Title: TG 18:0_18:0_20:4

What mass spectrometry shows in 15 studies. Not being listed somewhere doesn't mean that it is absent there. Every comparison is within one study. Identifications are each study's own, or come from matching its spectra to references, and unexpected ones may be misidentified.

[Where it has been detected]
• blood plasma (Homo sapiens): 2 studies
• brain (Mus musculus): 2 studies
• basal ganglia (Mus musculus): 2 studies
• cerebellum (Mus musculus): 2 studies
• cerebral cortex (Mus musculus): 2 studies
• hippocampus (Mus musculus): 2 studies
• hypothalamus (Mus musculus): 2 studies
• medulla (Mus musculus): 2 studies
• midbrain (Mus musculus): 2 studies
• olfactory bulb (Mus musculus): 2 studies
• pons (Mus musculus): 2 studies
• thalamus (Mus musculus): 2 studies
• bone (Homo sapiens): 1 study
• HCT116 spheroids (Homo sapiens): 1 study
• HT-29 spheroids (Homo sapiens): 1 study
• U2OS cells (Homo sapiens): 1 study
• Hep3B cells (Homo sapiens): 1 study
• blood plasma (Mus musculus): 1 study
• mPDAC1 cells (Mus musculus): 1 study
• pancreatic tumor cancer cells (Mus musculus): 1 study
• pancreatic cancer cells (Mus musculus): 1 study
• bone marrow-derived macrophages (Mus musculus): 1 study
• liver (Mus musculus): 1 study
• blood serum (Rattus norvegicus): 1 study
• blood plasma (Rattus norvegicus): 1 study
• hippocampus (Rattus norvegicus): 1 study
• gastrocnemius muscle (Rattus norvegicus): 1 study
• heart (Rattus norvegicus): 1 study
• lung (Rattus norvegicus): 1 study
• liver (Rattus norvegicus): 1 study

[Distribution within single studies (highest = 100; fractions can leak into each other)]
• Mus musculus: cerebellum 100, hypothalamus 73, basal ganglia 66, olfactory bulb 66, down to pons 36

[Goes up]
• bone marrow-derived macrophages from mice | LPS plus IFNγ vs untreated | 4.2× (n=4)
• mouse pancreatic ductal adenocarcinoma mPDAC1 cells cultured in RPMI | alpha-eleostearic acid (50 uM, 24 h) vs vehicle, in RPMI | 2.7× (n=3)
• mouse pancreatic ductal adenocarcinoma mPDAC1 cells cultured in tumor interstitial fluid medium (TIFM) | alpha-eleostearic acid (50 uM, 24 h) vs vehicle, in TIFM | 3.8× (n=3)
• mouse pancreatic ductal adenocarcinoma mPDAC1 cells cultured in TIFM supplemented with arginine (1.149 mM) | alpha-eleostearic acid (50 uM, 24 h) vs vehicle, in TIFM plus arginine | 3.3× (n=3)
• mouse mPDAC1 pancreatic cancer cells cultured in TIFM (tumor interstitial fluid medium) | tung oil-BSA vs fatty acid-free BSA, cells in TIFM | 1.6× (n=3)
• human U2OS osteosarcoma cells expressing Dmr-PERK | dimerizer (8 h) vs untreated | 2.9× (n=3)
• human U2OS osteosarcoma cells expressing Dmr-PERK | dimerizer (24 h) vs untreated | 5.1× (n=3)

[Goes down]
• KrasG12D; Trp53-null mouse pancreatic ductal adenocarcinoma cells (mPDAC1) cultured in RPMI-1640 | lipid-depleted vs lipid-replete serum, in RPMI | 3.2× (n=3)
• KrasG12D; Trp53-null mouse pancreatic ductal adenocarcinoma cells (mPDAC1) cultured in TIFM | lipid-depleted vs lipid-replete serum, in TIFM | 2.8× (n=3)

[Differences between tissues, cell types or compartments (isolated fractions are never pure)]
• brain regions of 92-week-old wild-type C57BL/6N mice | cerebellum vs cerebral cortex | 1.7× higher (n=16)
• brain regions of 92-week-old wild-type C57BL/6N mice | hippocampus vs cerebral cortex | 1.5× higher (n=16)